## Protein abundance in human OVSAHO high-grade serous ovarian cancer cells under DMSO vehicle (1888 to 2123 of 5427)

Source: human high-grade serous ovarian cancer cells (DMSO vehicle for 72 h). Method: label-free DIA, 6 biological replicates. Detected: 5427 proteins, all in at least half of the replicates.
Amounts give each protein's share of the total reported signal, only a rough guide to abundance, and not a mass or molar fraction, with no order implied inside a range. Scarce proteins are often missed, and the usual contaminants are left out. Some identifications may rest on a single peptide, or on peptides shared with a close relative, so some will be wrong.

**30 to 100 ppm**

| gene name | protein id |
| --- | --- |
| AAR2 | Q9Y312 |
| ABHD12 | Q8N2K0 |
| ABI1 | Q8IZP0 |
| ACSL3 | O95573 |
| ACSL4 | O60488 |
| ADPRS | Q9NX46 |
| AFG3L2 | Q9Y4W6 |
| ALDH3A2 | P51648 |
| ARFGAP2 | Q8N6H7 |
| ARHGAP10 | A1A4S6 |
| ARHGEF1 | Q92888 |
| ARHGEF2 | Q92974 |
| ARPC5L | Q9BPX5 |
| ATL3 | Q6DD88 |
| ATP2B4 | P23634 |
| ATP6V0D1 | P61421 |
| ATP6V1B2 | P21281 |
| AVEN | Q9NQS1 |
| BABAM2 | Q9NXR7 |
| BAG6 | P46379 |
| BRI3BP | Q8WY22 |
| C12orf57 | Q99622 |
| CCDC137 | Q6PK04 |
| CCDC25 | Q86WR0 |
| CCDC50 | Q8IVM0 |
| CD40 | P25942 |
| CDH2 | P19022 |
| CDK4 | P11802 |
| CDKN2A | P42771 |
| CELF1 | Q92879 |
| CEP290 | O15078 |
| CEP85 | Q6P2H3 |
| CEP89 | Q96ST8 |
| CETN2 | P41208 |
| CFDP1 | Q9UEE9 |
| CFI | P05156 |
| CHCHD2 | Q9Y6H1 |
| CHLSN | Q9BRJ6 |
| CHMP4A | Q9BY43 |
| CIAO2B | Q9Y3D0 |
| CKAP5 | Q14008 |
| CLPP | Q16740 |
| CNPY4 | Q8N129 |
| COA4 | Q9NYJ1 |
| COPS2 | P61201 |
| COPS4 | Q9BT78 |
| COX7B | P24311 |
| CSNK2A1 | P68400 |
| CSRP2 | Q16527 |
| CST3 | P01034 |
| DAZAP1 | Q96EP5 |
| DDX47 | Q9H0S4 |
| DPM1 | O60762 |
| DSC2 | Q02487 |
| EDC4 | Q6P2E9 |
| EHD3 | Q9NZN3 |
| EMC2 | Q15006 |
| EMC6 | Q9BV81 |
| EPS8L2 | Q9H6S3 |
| EXOC5 | O00471 |
| FAF1 | Q9UNN5 |
| GET4 | Q7L5D6 |
| GFM1 | Q96RP9 |
| GGPS1 | O95749 |
| GLDC | P23378 |
| GMFB | P60983 |
| GNL3 | Q9BVP2 |
| GOLM1 | Q8NBJ4 |
| GPT2 | Q8TD30 |
| HAX1 | O00165 |
| HBS1L | Q9Y450 |
| HEXB | P07686 |
| HGH1 | Q9BTY7 |
| HOMER3 | Q9NSC5 |
| HSD17B12 | Q53GQ0 |
| HSPA14 | Q0VDF9 |
| IMPA1 | P29218 |
| IMPDH1 | P20839 |
| IQSEC2 | Q5JU85 |
| IRGQ | Q8WZA9 |
| ISY1 | Q9ULR0 |
| ITCH | Q96J02 |
| JMJD6 | Q6NYC1 |
| KIAA1143 | Q96AT1 |
| KIF11 | P52732 |
| KLC2 | Q9H0B6 |
| KMT2C | Q8NEZ4 |
| KPNA1 | P52294 |
| LBR | Q14739 |
| LRBA | P50851 |
| LRP1 | Q07954 |
| LUC7L3 | O95232 |
| M6PR | P20645 |
| MAGEA4 | P43358 |
| MBD2 | Q9UBB5 |
| MCM5 | P33992 |
| MDC1 | Q14676 |
| MIEN1 | Q9BRT3 |
| MPST | P25325 |
| MRFAP1 | Q9Y605 |
| MRPL14 | Q6P1L8 |
| MRPL15 | Q9P015 |
| MRPL24 | Q96A35 |
| MRPL4 | Q9BYD3 |
| MRPL49 | Q13405 |
| MRPL9 | Q9BYD2 |
| MRPS18B | Q9Y676 |
| MRPS22 | P82650 |
| MTA1 | Q13330 |
| MTCH1 | Q9NZJ7 |
| MTIF2 | P46199 |
| MYEF2 | Q9P2K5 |
| MYO1C | O00159 |
| NCBP1 | Q09161 |
| NCBP2 | P52298 |
| NCK1 | P16333 |
| NCKAP1 | Q9Y2A7 |
| NDUFB5 | O43674 |
| NDUFB7 | P17568 |
| NDUFB9 | Q9Y6M9 |
| NDUFS2 | O75306 |
| NDUFS4 | O43181 |
| NDUFS5 | O43920 |
| NDUFV3 | P56181 |
| NEBL | O76041 |
| NEU1 | Q99519 |
| NF1 | P21359 |
| NFU1 | Q9UMS0 |
| NIT2 | Q9NQR4 |
| NKAP | Q8N5F7 |
| NOL4L | Q96MY1 |
| NOL6 | Q9H6R4 |
| NRDC | O43847 |
| NT5C2 | P49902 |
| NTPCR | Q9BSD7 |
| NUDCD1 | Q96RS6 |
| NUDT3 | O95989 |
| NUP107 | P57740 |
| NUP62 | P37198 |
| OPA1 | O60313 |
| OTUD6B | Q8N6M0 |
| OXA1L | Q15070 |
| PARD6B | Q9BYG5 |
| PCYOX1 | Q9UHG3 |
| PCYT2 | Q99447 |
| PDLIM5 | Q96HC4 |
| PEX19 | P40855 |
| PFKP | Q01813 |
| PHPT1 | Q9NRX4 |
| PIP4K2C | Q8TBX8 |
| PLBD2 | Q8NHP8 |
| PLOD1 | Q02809 |
| PMM2 | O15305 |
| PNP | P00491 |
| POLR1C | O15160 |
| POLR2E | P19388 |
| PPAN | Q9NQ55 |
| PPCS | Q9HAB8 |
| PPFIBP2 | Q8ND30 |
| PPP2R5C | Q13362 |
| PPT1 | P50897 |
| PREP | P48147 |
| PRKAA1 | Q13131 |
| PRPF3 | O43395 |
| PRPF38A | Q8NAV1 |
| PRPF4 | O43172 |
| PSMB4 | P28070 |
| PSMG1 | O95456 |
| PTPN1 | P18031 |
| PURA | Q00577 |
| QPRT | Q15274 |
| RBBP9 | O75884 |
| RBM15 | Q96T37 |
| RBM42 | Q9BTD8 |
| RBP2 | P50120 |
| RCOR3 | Q9P2K3 |
| RECQL | P46063 |
| RIC8A | Q9NPQ8 |
| RNF40 | O75150 |
| ROCK2 | O75116 |
| RRAS | P10301 |
| RRP1 | P56182 |
| RRS1 | Q15050 |
| RTF2 | Q9BY42 |
| RUFY1 | Q96T51 |
| SAMM50 | Q9Y512 |
| SAP30BP | Q9UHR5 |
| SHMT1 | P34896 |
| SLC17A5 | Q9NRA2 |
| SLC30A1 | Q9Y6M5 |
| SMAD2 | Q15796 |
| SMARCA4 | P51532 |
| SNAPIN | O95295 |
| SNCB | Q16143 |
| SNTB2 | Q13425 |
| SNX17 | Q15036 |
| SPCS3 | P61009 |
| SSBP3 | Q9BWW4 |
| STAT1 | P42224 |
| STK26 | Q9P289 |
| SUMO1 | P63165 |
| SYAP1 | Q96A49 |
| TAF15 | Q92804 |
| TEX264 | Q9Y6I9 |
| THBS1 | P07996 |
| THEM6 | Q8WUY1 |
| THNSL1 | Q8IYQ7 |
| TIMM44 | O43615 |
| TKFC | Q3LXA3 |
| TMA16 | Q96EY4 |
| TMED7 | Q9Y3B3 |
| TMEM192 | Q8IY95 |
| TNPO3 | Q9Y5L0 |
| TOP2A | P11388 |
| TPMT | P51580 |
| TRAF3IP1 | Q8TDR0 |
| TRAM1 | Q15629 |
| TRMT1 | Q9NXH9 |
| TRMT112 | Q9UI30 |
| TSFM | P43897 |
| TSG101 | Q99816 |
| UBA3 | Q8TBC4 |
| UBE2L6 | O14933 |
| UBL4A | P11441 |
| UBQLN4 | Q9NRR5 |
| UCHL1 | P09936 |
| UFM1 | P61960 |
| VPS13C | Q709C8 |
| WASHC2A | Q641Q2 |
| WDR70 | Q9NW82 |
| YAP1 | P46937 |
| YBX3 | P16989 |
| YTHDF2 | Q9Y5A9 |
| ZC3HAV1 | Q7Z2W4 |
| ZFPL1 | O95159 |
| ZNF346 | Q9UL40 |